Klk6, Kallikrein related-peptidase 6 in Mus musculus

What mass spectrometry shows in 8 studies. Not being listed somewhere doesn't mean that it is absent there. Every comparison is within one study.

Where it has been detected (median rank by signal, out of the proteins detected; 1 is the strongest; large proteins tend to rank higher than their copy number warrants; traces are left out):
cerebrospinal fluid — #420 of 1900 (4 studies, 320 to 620)
skin — #2200 of 5500 (2 studies, 1500 to 2800)
hippocampus — #4100 of 6800 (1 study)

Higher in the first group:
pexidartinib (PLX3397) microglia depletion vs untreated control — cerebrospinal fluid of 3-month-old C57BL/6J mice — 5x (n=9)
RDEB vs wild type, 3-4 weeks old — forepaws of mice — quantified only in RDEB 4 wk (n=3)